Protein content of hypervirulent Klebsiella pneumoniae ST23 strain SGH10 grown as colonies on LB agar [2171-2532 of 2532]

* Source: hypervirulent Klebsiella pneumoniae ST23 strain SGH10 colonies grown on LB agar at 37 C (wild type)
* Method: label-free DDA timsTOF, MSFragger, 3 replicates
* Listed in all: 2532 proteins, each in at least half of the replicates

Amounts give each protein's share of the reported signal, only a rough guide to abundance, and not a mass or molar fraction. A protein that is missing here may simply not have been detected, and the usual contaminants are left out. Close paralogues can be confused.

rank	gene_or_accession	description	abundance (ppm)	detected_in
2171	AUB47907.1	putative two-component response regulator transcriptional regulatory protein	18	3/3
2172	AUB49008.1	Uncharacterized protein ybfE	18	3/3
2173	AUB46437.1	Formate hydrogenlyase transcriptional activator	18	2/3
2174	AUB48826.1	Arginine ABC transporter, permease protein ArtQ	18	3/3
2175	AUB48040.1	HipA protein	18	2/3
2176	AUB49380.1	putative glutathione S-transferase-related transmembrane protein	18	3/3
2177	AUB46606.1	tRNA (adenine37-N(6))-methyltransferase TrmN6	18	2/3
2178	AUB46816.1	putative transport	18	2/3
2179	AUB49041.1	Iojap protein	18	3/3
2180	AUB49417.1	Phosphate regulon sensor protein PhoR (SphS)	18	2/3
2181	AUB49654.1	N-acetylmuramoyl-L-alanine amidase	17	3/3
2182	AUB46269.1	Uxu operon transcriptional regulator	17	3/3
2183	AUB47492.1	Nitrate/nitrite transporter	17	3/3
2184	AUB47501.1	UPF0225 protein YchJ	17	3/3
2185	AUB49265.1	Allantoinase	17	2/3
2186	AUB47465.1	Albicidin resistance protein	17	2/3
2187	AUB47747.1	Electron transport complex protein RnfC	17	2/3
2188	AUB47033.1	DNA-3-methyladenine glycosylase II	17	2/3
2189	AUB49670.1	Cell division protein FtsQ	17	3/3
2190	AUB47477.1	Cation transport regulator chaB	17	3/3
2191	AUB46618.1	Holo-[acyl-carrier protein] synthase	17	3/3
2192	AUB49167.1	PTS system, mannose-specific IIB component	17	3/3
2193	AUB49082.1	Inositol-1-monophosphatase	17	3/3
2194	AUB47745.1	Electron transport complex protein RnfG	17	3/3
2195	AUB50547.1	GGDEF domain protein (plasmid)	17	2/3
2196	AUB48000.1	Transcriptional repressor of the fructose operon, DeoR family	17	3/3
2197	AUB47980.1	resiniferatoxin-binding, phosphotriesterase-related protein	17	3/3
2198	AUB49052.1	Aliphatic amidase AmiE	17	3/3
2199	AUB49214.1	PTS system, sucrose-specific IIB component	17	3/3
2200	AUB48285.1	hypothetical protein SGH10_002920	17	3/3
2201	AUB46315.1	Propanediol utilization polyhedral body protein PduB	17	3/3
2202	AUB48898.1	3-oxoacyl-[acyl-carrier protein] reductase	17	2/3
2203	AUB47368.1	GCN5-related N-acetyltransferase	17	3/3
2204	AUB49051.1	Twin-arginine translocation protein TatE	17	2/3
2205	AUB48772.1	Membrane Protein Functionally coupled to the MukBEF Chromosome Partitioning Mechanism	17	2/3
2206	AUB49322.1	Beta-galactosidase	16	3/3
2207	AUB50674.1	ABC transporter (iron.B12.siderophore.hemin), periplasmic substrate-binding component (plasmid)	16	3/3
2208	AUB46607.1	L-aspartate oxidase	16	2/3
2209	AUB49258.1	hypothetical protein SGH10_003911	16	3/3
2210	AUB47809.1	L-asparagine permease	16	2/3
2211	AUB49277.1	hypothetical protein SGH10_003930	16	3/3
2212	AUB49805.1	Putative glycoprotein/receptor	16	3/3
2213	AUB47037.1	Putative capsular polysaccharide transport protein YegH	16	3/3
2214	AUB45576.1	Lactate-responsive regulator LldR, GntR family	16	2/3
2215	AUB47235.1	4-hydroxy-tetrahydrodipicolinate synthase	16	2/3
2216	AUB50588.1	hypothetical protein SGH10_005289 (plasmid)	16	2/3
2217	AUB46968.1	Beta-glucoside bgl operon antiterminator, BglG family	16	3/3
2218	AUB47285.1	Copper resistance protein CopC	16	2/3
2219	AUB48777.1	Tetraacyldisaccharide 4'-kinase	16	3/3
2220	AUB46899.1	Anaerobic glycerol-3-phosphate dehydrogenase subunit B	16	3/3
2221	AUB48376.1	Peptide transport system permease protein SapB	16	3/3
2222	AUB45864.1	RNase E specificity factor CsrD	16	3/3
2223	AUB49337.1	putative dTDP-glucose pyrophosphorylase	16	2/3
2224	AUB48888.1	23S ribosomal RNA methyltransferase F	16	3/3
2225	AUB49120.1	3-oxoacyl-[acyl-carrier protein] reductase	16	2/3
2226	AUB49271.1	Glyoxylate carboligase	15	3/3
2227	AUB46866.1	LysR family transcriptional regulator lrhA	15	2/3
2228	AUB47557.1	ABC transporter (iron.B12.siderophore.hemin), ATP-binding component	15	2/3
2229	AUB50713.1	Transcriptional regulator, AsnC family (plasmid)	15	2/3
2230	AUB49583.1	Deoxyguanosinetriphosphate triphosphohydrolase	15	2/3
2231	AUB46793.1	hypothetical protein SGH10_001406	15	3/3
2232	AUB45420.1	2-dehydro-3-deoxyphosphogalactonate aldolase	15	2/3
2233	AUB48501.1	Purine nucleoside phosphorylase	15	3/3
2234	AUB46830.1	tRNA (5-methylaminomethyl-2-thiouridylate)-methyltransferase	15	3/3
2235	AUB49501.1	3-oxoacyl-[acyl-carrier protein] reductase	15	3/3
2236	AUB48209.1	DNA replication terminus site-binding protein	15	3/3
2237	AUB47537.1	Transcriptional activator protein LysR	15	3/3
2238	AUB50437.1	Tagatose 1,6-bisphosphate aldolase	15	2/3
2239	AUB47461.1	hypothetical protein SGH10_002091	15	3/3
2240	AUB46190.1		15	3/3
2241	AUB48122.1	Diguanylate cyclase/phosphodiesterase domain 2 (EAL)	15	3/3
2242	AUB45957.1	Putative protease	15	3/3
2243	AUB46339.1	Membrane-bound lytic murein transglycosylase A precursor	15	3/3
2244	AUB46102.1	Transcriptional regulator, AraC family	15	3/3
2245	AUB45872.1	LysR family transcriptional regulator QseA	15	3/3
2246	AUB49850.1	Putative inner membrane protein	15	3/3
2247	AUB47730.1	Putative membrane protein	15	2/3
2248	AUB50100.1	Outer membrane lipoprotein Blc	15	2/3
2249	AUB49198.1	Histidine ABC transporter, histidine-binding periplasmic protein precursor HisJ	14	2/3
2250	AUB49581.1	Sugar diacid utilization regulator SdaR	14	3/3
2251	AUB46381.1	Nucleoside triphosphate pyrophosphohydrolase MazG	14	2/3
2252	AUB45773.1	Nitrite reductase	14	3/3
2253	AUB48827.1	Arginine ABC transporter, permease protein ArtM	14	2/3
2254	AUB45727.1	Gluconokinase	14	2/3
2255	AUB46130.1	Membrane-bound lytic murein transglycosylase C precursor	14	3/3
2256	AUB47122.1	ClbP putative beta-lactamase	14	2/3
2257	AUB49233.1	Lipid A biosynthesis (KDO) 2-(lauroyl)-lipid IVA acyltransferase	14	3/3
2258	AUB49463.1	Cystine-binding protein	14	2/3
2259	AUB46336.1	Cobyric acid synthase	14	2/3
2260	AUB46277.1	DNA mismatch repair endonuclease MutH	14	2/3
2261	AUB48418.1	Quinone oxidoreductase	14	2/3
2262	AUB48074.1	Glutaminase	14	3/3
2263	AUB50121.1	C4-dicarboxylate transporter DcuA	13	3/3
2264	AUB48101.1	Methionine synthase II (cobalamin-independent)	13	2/3
2265	AUB50335.1	Adenylate cyclase	13	3/3
2266	AUB47087.1	Cobalamin synthase	13	3/3
2267	AUB45718.1	Glycerol-3-phosphate ABC transporter, ATP-binding protein UgpC	13	2/3
2268	AUB47919.1	Inosose dehydratase	13	2/3
2269	AUB48923.1	Dethiobiotin synthetase	13	3/3
2270	AUB47096.1	hypothetical protein SGH10_001717	13	3/3
2271	AUB48608.1	putative transcriptional repressor	13	3/3
2272	AUB48896.1	Transketolase, C-terminal section	13	2/3
2273	AUB49109.1	Enterobactin esterase	13	2/3
2274	AUB49012.1	putative lipoprotein ybfN precursor	13	3/3
2275	AUB46828.1	Putative transporting ATPase	13	3/3
2276	AUB47918.1	Nucleoside-diphosphate-sugar epimerase	13	2/3
2277	AUB49812.1	PTS system, mannose-specific IIB component	13	3/3
2278	AUB46962.1	SanA protein	13	2/3
2279	AUB45860.1	3-dehydroquinate dehydratase II	13	2/3
2280	AUB45632.1	Cellulose synthase catalytic subunit	13	2/3
2281	AUB47497.1	Respiratory nitrate reductase gamma chain	13	3/3
2282	AUB48668.1	Phosphate starvation-inducible protein PhoH, predicted ATPase	13	2/3
2283	AUB47044.1	Wzx flippase	13	2/3
2284	AUB46340.1		13	2/3
2285	AUB46924.1	hypothetical protein SGH10_001545	12	2/3
2286	AUB49822.1	D-aminoacylase	12	2/3
2287	AUB50738.1	TerW (plasmid)	12	2/3
2288	AUB46120.1	short chain dehydrogenase	12	3/3
2289	AUB48471.1	Nicotinamidase	12	3/3
2290	AUB48417.1	Transcriptional regulator, MarR family	12	3/3
2291	AUB47317.1	putative nudix hydrolase YeaB	12	3/3
2292	AUB49219.1	Inositol transport system ATP-binding protein	12	3/3
2293	AUB47726.1	hypothetical protein SGH10_002361	12	3/3
2294	AUB45665.1	16S ribosomal RNA methyltransferase J	12	2/3
2295	AUB49282.1	YbbM seven transmembrane helix protein	12	3/3
2296	AUB49932.1	hypothetical protein SGH10_004600	12	2/3
2297	AUB50275.1	Thiamin-phosphate pyrophosphorylase	12	3/3
2298	AUB46500.1	4-carboxymuconolactone decarboxylase domain/alkylhydroperoxidase AhpD family core domain protein	12	2/3
2299	AUB45971.1	hypothetical protein SGH10_000570	12	2/3
2300	AUB48858.1	Oligopeptide transport system permease protein OppB	12	3/3
2301	AUB48445.1	Excinuclease cho (excinuclease ABC alternative C subunit)	12	2/3
2302	AUB50269.1	hypothetical protein SGH10_004945	12	2/3
2303	AUB47778.1	Transcriptional regulator yidN, Cro/CI family	12	3/3
2304	AUB48698.1	Putrescine utilization regulator	12	2/3
2305	AUB45463.1	PTS system, cellobiose-specific IIB component	12	2/3
2306	AUB49913.1	DNA-cytosine methyltransferase	12	3/3
2307	AUB47016.1	Dipeptide transport system permease protein DppC	12	2/3
2308	AUB48029.1	Sensory box/GGDEF family protein	12	3/3
2309	AUB49960.1	hypothetical protein SGH10_004628	12	2/3
2310	AUB49328.1	Maltose/maltodextrin transport ATP-binding protein MalK	12	3/3
2311	AUB50259.1	Homoserine O-succinyltransferase	11	2/3
2312	AUB49038.1	DNA polymerase III delta subunit	11	3/3
2313	AUB45577.1	L-lactate permease	11	3/3
2314	AUB47234.1	CDP-diacylglycerol--glycerol-3-phosphate 3-phosphatidyltransferase	11	2/3
2315	AUB46353.1	Lactaldehyde reductase	11	2/3
2316	AUB50298.1	putative transport-associated protein	11	3/3
2317	AUB50508.1	Xanthine/uracil/thiamine/ascorbate permease family protein	11	2/3
2318	AUB48919.1	Transcriptional regulatory protein basR/pmrA	11	2/3
2319	AUB47630.1	CRISPR-associated protein, Cse1 family	11	2/3
2320	AUB46372.1	tRNA pseudouridine synthase C	11	2/3
2321	AUB47228.1	Cystine ABC transporter, permease protein	11	2/3
2322	AUB48472.1	Chitinase	11	3/3
2323	AUB49438.1	Putative outer membrane lipoprotein	11	3/3
2324	AUB46068.1	Undecaprenyl-diphosphatase	11	2/3
2325	AUB49639.1	hypothetical protein SGH10_004300	11	3/3
2326	AUB48664.1	Transcriptional regulator, LysR family	11	2/3
2327	AUB46093.1	Protein ygiW precursor	11	3/3
2328	AUB49216.1	Sucrose operon repressor ScrR, LacI family	11	3/3
2329	AUB45713.1	RelB/StbD replicon stabilization protein (antitoxin to RelE/StbE)	11	2/3
2330	AUB49088.1	Putative sugar ABC transporter precursor	11	2/3
2331	AUB46887.1	O-succinylbenzoate synthase	11	3/3
2332	AUB47331.1		11	3/3
2333	AUB50615.1	hypothetical protein SGH10_005316 (plasmid)	11	3/3
2334	AUB47215.1	metal-dependent phosphohydrolase	11	2/3
2335	AUB48908.1	Endonuclease/Exonuclease/phosphatase family protein	11	2/3
2336	AUB48502.1	putative uroporphyrin-III c-methyltransferase	11	3/3
2337	AUB49715.1	Sensor kinase CitA, DpiB	11	2/3
2338	AUB46291.1	Exodeoxyribonuclease V alpha chain	11	2/3
2339	AUB50123.1	Cytochrome c-type bioproteinsis protein DsbD, protein-disulfide reductase	10	2/3
2340	AUB46140.1	Radical SAM family enzyme	10	3/3
2341	AUB47343.1	Membrane-bound lytic murein transglycosylase E	10	2/3
2342	AUB49539.1	SAM-dependent methyltransferase YafE	10	2/3
2343	AUB47193.1	putative microcin H47 secretion/processing ATP-binding protein mchF	10	2/3
2344	AUB47333.1	Periplasmic thiol:disulfide oxidoreductase DsbB, required for DsbA reoxidation	10	2/3
2345	AUB48702.1	Tartrate dehydrogenase	10	2/3
2346	AUB47913.1	Hydroxymethylpyrimidine ABC transporter, substrate-binding component	10	2/3
2347	AUB49827.1	Homoprotocatechuate degradative operon repressor	10	2/3
2348	AUB49158.1	Putative cation-transporting P-type ATPase	10	2/3
2349	AUB50654.1	Co-activator of prophage protein expression IbrA (plasmid)	10	2/3
2350	AUB48387.1	Osmotically inducible lipoprotein B precursor	10	2/3
2351	AUB48147.1	transcriptional repressor Mlc	10	2/3
2352	AUB47639.1	Lactoylglutathione lyase and related lyase	10	2/3
2353	AUB48868.1	Transcriptional regulator, LacI family	10	3/3
2354	AUB48875.1	6-phospho-beta-glucosidase	9.7	2/3
2355	AUB46754.1	Ethanolamine utilization protein EutQ	9.7	2/3
2356	AUB48408.1	Anthranilate synthase, aminase component	9.7	3/3
2357	AUB48776.1	Putative cytoplasmic protein	9.7	2/3
2358	AUB47269.1	Zinc ABC transporter, ATP-binding protein ZnuC	9.6	2/3
2359	AUB49043.1	Penicillin-binding protein 2 (PBP-2)	9.6	2/3
2360	AUB46375.1	Glucarate dehydratase	9.5	2/3
2361	AUB46583.1	Integral membrane protein YfiB	9.4	3/3
2362	AUB49795.1	tRNA proofreading protein	9.4	2/3
2363	AUB48561.1	hypothetical protein SGH10_003196	9.4	2/3
2364	AUB46098.1	putative Fe-S oxidoreductase family 2	9.4	2/3
2365	AUB45487.1	hypothetical protein SGH10_000077	9.4	2/3
2366	AUB46568.1	Putative oligoketide cyclase/dehydratase or lipid transport protein YfjG	9.4	2/3
2367	AUB46378.1	BarA sensory histidine kinase	9.4	2/3
2368	AUB50313.1	DNA recombination protein RmuC	9.3	2/3
2369	AUB50431.1	Transcriptional regulator	9.3	3/3
2370	AUB46789.1	Sulfate transporter, CysZ-type	9.2	2/3
2371	AUB46251.1	2-deoxy-D-gluconate 3-dehydrogenase	9.2	3/3
2372	AUB50232.1	Chorismate--pyruvate lyase	9.2	2/3
2373	AUB47977.1	TolA protein	9.2	2/3
2374	AUB50297.1	Potassium uptake protein TrkH	9.1	2/3
2375	AUB48265.1	2-dehydropantoate 2-reductase	9.1	2/3
2376	AUB47068.1	Phosphoribosyl-AMP cyclohydrolase	9.1	2/3
2377	AUB45737.1	GlpG protein (membrane protein of glp regulon)	9.1	2/3
2378	AUB46509.1	Rhodanese-related sulfurtransferase	9.1	2/3
2379	AUB47179.1	FAD dependent oxidoreductase	9.1	2/3
2380	AUB50245.1	ribosomal-protein-alanine N-acetyltransferase	9	2/3
2381	AUB48181.1	3-carboxy-cis,cis-muconate cycloisomerase	8.9	3/3
2382	AUB49616.1	ATP-dependent helicase HrpB	8.9	3/3
2383	AUB47318.1	Para-aminobenzoate synthase, aminase component	8.9	2/3
2384	AUB45612.1	2-ketogluconate utilization repressor PtxS	8.9	2/3
2385	AUB50374.1	HTH-type transcriptional regulator hdfR	8.9	2/3
2386	AUB49178.1	hypothetical protein SGH10_003830	8.8	2/3
2387	AUB45550.1	Putative two-domain glycosyltransferase	8.8	2/3
2388	AUB49787.1	Ribosomal-protein-S18p-alanine acetyltransferase	8.8	2/3
2389	AUB46390.1	Phosphoadenylyl-sulfate reductase [thioredoxin]	8.8	3/3
2390	AUB48059.1	Chromosome initiation inhibitor	8.7	2/3
2391	AUB47767.1	Putative esterase	8.7	2/3
2392	AUB49439.1	SbmA protein	8.7	3/3
2393	AUB47882.1	Putative formate dehydrogenase oxidoreductase protein	8.7	3/3
2394	AUB49066.1	Methionine aminotransferase	8.6	3/3
2395	AUB48821.1	N-acetylmuramoyl-L-alanine amidase	8.6	2/3
2396	AUB49336.1	hypothetical protein SGH10_003989	8.6	2/3
2397	AUB48942.1	hypothetical protein SGH10_003580	8.4	3/3
2398	AUB46650.1	Ferredoxin, 2Fe-2S	8.3	2/3
2399	AUB47725.1	Transcriptional regulator, TetR family	8.3	3/3
2400	AUB49280.1	Putative NAD(P)-dependent oxidoreductase EC-YbbO	8.3	2/3
2401	AUB48761.1	Leucine-responsive regulatory protein	8.2	2/3
2402	AUB47284.1	DNA polymerase III theta subunit	8.1	2/3
2403	AUB47478.1	Cation transport protein chaC	8.1	2/3
2404	AUB50323.1	ATP-dependent DNA helicase RecQ	8.1	2/3
2405	AUB45413.1	DNA recombination and repair protein RecF	8.1	2/3
2406	AUB49440.1	Isochorismatase	8	2/3
2407	AUB49428.1	Protein YaiI	8	3/3
2408	AUB48595.1	PTS system, glucitol/sorbitol-specific IIB component and second of two IIC component	8	2/3
2409	AUB46397.1	Cell division protein DivIC (FtsB), stabilizes FtsL against RasP cleavage	8	3/3
2410	AUB50009.1	hypothetical protein SGH10_004678	7.9	2/3
2411	AUB46062.1	Urease beta subunit	7.9	2/3
2412	AUB49205.1	Solute-binding periplasmic protein of iron/siderophore ABC transporter	7.9	2/3
2413	AUB47152.1	YbtQ putative ABC transporter	7.9	2/3
2414	AUB48079.1	Glycerol-3-phosphate regulon repressor	7.8	2/3
2415	AUB50250.1	hypothetical protein SGH10_004922	7.8	2/3
2416	AUB48428.1	Acyl-CoA thioesterase YciA, involved in membrane bioproteinsis	7.8	2/3
2417	AUB46240.1	hypothetical protein SGH10_000842	7.8	2/3
2418	AUB45682.1	Polymyxin resistance protein ArnC, glycosyl transferase	7.7	2/3
2419	AUB46290.1	Exodeoxyribonuclease V beta chain	7.7	2/3
2420	AUB50430.1	Putative ThuR, regulatory protein for trehalosemaltose transport	7.6	2/3
2421	AUB49540.1	hypothetical protein SGH10_004195	7.6	2/3
2422	AUB48815.1	NADH oxidoreductase hcr	7.6	3/3
2423	AUB46133.1	A/G-specific adenine glycosylase	7.6	2/3
2424	AUB48022.1	Maltose-6'-phosphate glucosidase	7.5	2/3
2425	AUB48252.1	Phenylacetic acid degradation protein PaaD, thioesterase	7.4	3/3
2426	AUB48906.1	ABC transport system, permease component YbhR	7.4	2/3
2427	AUB49964.1	hypothetical protein SGH10_004632	7.4	2/3
2428	AUB47640.1	Gluconate 2-dehydrogenase	7.4	2/3
2429	AUB48637.1	putative peptidoglycan lipid II flippase MurJ	7.3	2/3
2430	AUB50018.1	Metallo-dependent hydrolase, subgroup B	7.3	2/3
2431	AUB46125.1	Acetyltransferase	7.3	2/3
2432	AUB47964.1	Transcriptional regulator, LacI family	7.3	2/3
2433	AUB50471.1	Ribose operon repressor	7.2	2/3
2434	AUB48427.1	Outer Membrane Siderophore Receptor IroN	7.2	2/3
2435	AUB46217.1	Inner membrane component of tripartite multidrug resistance system	7.2	2/3
2436	AUB47466.1	Putative sulfate permease	7.1	2/3
2437	AUB47366.1	Transcriptional regulator	7.1	2/3
2438	AUB47993.1	Phosphoglycerate transport system sensor protein PgtB	7.1	2/3
2439	AUB49712.1	23S ribosomal RNA pseudouridine synthase A	7.1	3/3
2440	AUB47966.1	hypothetical protein SGH10_002601	7.1	2/3
2441	AUB50396.1	5'-nucleotidase	7	2/3
2442	AUB48830.1	Putative response regulator	7	2/3
2443	AUB46419.1	Hypothetical protein SGH10_001022	7	2/3
2444	AUB46347.1	L-fucose operon activator	7	2/3
2445	AUB49199.1	Catalyzes the cleavage of p-aminobenzoyl-glutamate to p-aminobenzoate and glutamate, subunit A	6.9	2/3
2446	AUB47985.1	Ribokinase	6.9	3/3
2447	AUB47756.1	Transcriptional regulator, HxlR family	6.8	2/3
2448	AUB47180.1	putative secreted protein	6.8	2/3
2449	AUB49870.1	ABC-type multidrug transport system, permease component	6.7	2/3
2450	AUB50267.1	hypothetical protein SGH10_004943	6.7	3/3
2451	AUB49618.1	Sugar/maltose fermentation stimulation-like protein	6.6	2/3
2452	AUB48620.1	DNA polymerase III delta prime subunit	6.6	2/3
2453	AUB50777.1	hypothetical protein SGH10_005478 (plasmid)	6.5	2/3
2454	AUB48678.1	Transcriptional regulator RutR of pyrimidine catabolism (TetR family)	6.5	2/3
2455	AUB50554.1	Copper-sensing two-component system response regulator CusR (plasmid)	6.5	2/3
2456	AUB47154.1	YbtS salicylate synthase	6.4	2/3
2457	AUB49345.1	Putative HTH-type transcriptional regulator ybaO	6.4	2/3
2458	AUB46916.1	Mg/Co/Ni transporter MgtE / CBS domain	6.4	2/3
2459	AUB50070.1	putative membrane protein	6.3	2/3
2460	AUB50014.1	Putative BglB-family transcriptional antiterminator	6.3	2/3
2461	AUB49409.1	Fructose-bisphosphate aldolase class II	6.3	3/3
2462	AUB49878.1	Copper-sensing two-component system response regulator CusR	6.2	2/3
2463	AUB48700.1	Gamma-glutamyl-putrescine oxidase	6.1	2/3
2464	AUB49823.1	D-serine deaminase	6.1	2/3
2465	AUB50330.1	Tyrosine recombinase XerC	6.1	2/3
2466	AUB50456.1	Nitrogen regulation protein NtrB	6.1	2/3
2467	AUB48758.1	Beta-ureidopropionase	6.1	2/3
2468	AUB47619.1	Lactoylglutathione lyase and related lyase	6.1	3/3
2469	AUB47474.1	Protein SirB1	6.1	2/3
2470	AUB50468.1	Molybdopterin-guanine dinucleotide biosynthesis protein MobB	6.1	2/3
2471	AUB47192.1	Putative secretion permease	6	2/3
2472	AUB47770.1	Ribosomal-protein-L7p-serine acetyltransferase	5.9	2/3
2473	AUB48072.1	hypothetical protein SGH10_002707	5.9	2/3
2474	AUB48414.1	Tartrate dehydrogenase	5.9	2/3
2475	AUB47236.1	hypothetical protein SGH10_001865	5.9	2/3
2476	AUB45474.1	PTS system, N-acetylmuramic acid-specific IIB component	5.8	3/3
2477	AUB49368.1	Transcriptional regulator, IclR family	5.7	2/3
2478	AUB47787.1	Putrescine transport ATP-binding protein PotA	5.6	2/3
2479	AUB47064.1	Putative glycosyl transferase	5.6	2/3
2480	AUB49343.1	Multidrug resistance-like ATP-binding protein mdlB	5.5	2/3
2481	AUB50570.1	DNA-binding heavy metal response regulator (plasmid)	5.4	2/3
2482	AUB48221.1	Putative transport system permease protein	5.4	2/3
2483	AUB49536.1	SAM-dependent methyltransferase	5.3	2/3
2484	AUB49124.1	Small-conductance mechanosensitive channel	5.1	2/3
2485	AUB48117.1	Ribulose-5-phosphate 4-epimerase and related epimerase and aldolase	5.1	2/3
2486	AUB50244.1	Endoribonuclease L-PSP	5.1	2/3
2487	AUB50387.1	putative zinc-binding lipoprotein ZinT	5	2/3
2488	AUB47001.1	Hydroxyethylthiazole kinase	5	2/3
2489	AUB50003.1	Trehalose operon transcriptional repressor	5	2/3
2490	AUB46925.1	Nudix hydrolase family protein YffH	5	2/3
2491	AUB50341.1	putative transport protein YifK	4.9	2/3
2492	AUB49700.1	SgrR, sugar-phosphate stress, transcriptional activator of SgrS small RNA	4.9	2/3
2493	AUB49344.1	ATP-binding component of a transport system	4.8	2/3
2494	AUB46981.1	Osmoprotectant ABC transporter ATP-binding subunit YehX	4.7	2/3
2495	AUB46295.1	L-threonine 3-O-phosphate decarboxylase	4.6	2/3
2496	AUB50105.1	Lysyl-lysine 2,3-aminomutase	4.6	2/3
2497	AUB48516.1	hypothetical protein SGH10_003151	4.6	2/3
2498	AUB46420.1	Thiamine pyrophosphate-requiring protein	4.6	2/3
2499	AUB49500.1	L-xylulose/3-keto-L-gulonate kinase	4.5	2/3
2500	AUB47341.1	Cell volume regulation protein A	4.5	2/3
2501	AUB47079.1	Transcriptional regulator, ArsR family	4.5	2/3
2502	AUB47924.1	Transcriptional regulator, GntR family	4.5	2/3
2503	AUB49817.1	Transcriptional regulator, RpiR family	4.5	2/3
2504	AUB49894.1	hypothetical protein SGH10_004562	4.4	2/3
2505	AUB49182.1	Phenylalanine-specific permease	4.4	2/3
2506	AUB45903.1	Starvation sensing protein RspB	4.3	2/3
2507	AUB49376.1	Putative transport protein	4.3	2/3
2508	AUB47670.1		4.2	2/3
2509	AUB45498.1	Bifunctional protein: zinc-containing alcohol dehydrogenase, quinone oxidoreductase (NADPH:quinone reductase)	4.1	2/3
2510	AUB48713.1	Phytanoyl-CoA dioxygenase	4	2/3
2511	AUB49426.1	Shikimate kinase III	3.9	2/3
2512	AUB49969.1	Integrase	3.9	2/3
2513	AUB45854.1	tRNA dihydrouridine synthase B	3.9	2/3
2514	AUB45994.1	Pirin-like protein YhaK	3.8	2/3
2515	AUB47308.1	23S ribosomal RNA methyltransferase A	3.8	2/3
2516	AUB47953.1	Chromosome initiation inhibitor	3.8	2/3
2517	AUB48943.1	putative regulatory protein	3.7	2/3
2518	AUB47144.1	FyuA pesticin/yersiniabactin receptor	3.7	2/3
2519	AUB50013.1	RelB/StbD replicon stabilization protein (antitoxin to RelE/StbE)	3.7	2/3
2520	AUB46352.1	L-fuculose phosphate aldolase	3.7	2/3
2521	AUB48020.1	HTH-type transcriptional regulator YidP	3.4	2/3
2522	AUB48409.1	Anthranilate synthase, amidotransferase component	3.1	2/3
2523	AUB46387.1	6-carboxytetrahydropterin synthase	2.9	2/3
2524	AUB46463.1	Anaerobic nitric oxide reductase transcription regulator NorR	2.9	2/3
2525	AUB50277.1	Thiazole biosynthesis protein ThiG	2.7	2/3
2526	AUB48808.1	Macrolide export ATP-binding/permease protein MacB	2.7	2/3
2527	AUB45450.1	Putative DNA-binding protein in cluster with Type I restriction-modification system	2.6	2/3
2528	AUB48421.1	Ferrichrome-iron receptor	2.5	2/3
2529	AUB46193.1	Tyrosine recombinase XerD	2.5	2/3
2530	AUB49557.1	tRNA(Ile)-lysidine synthetase	2	2/3
2531	AUB45907.1	Monofunctional biosynthetic peptidoglycan transglycosylase	1.4	2/3
2532	AUB50029.1	hypothetical protein SGH10_004698	1.3	2/3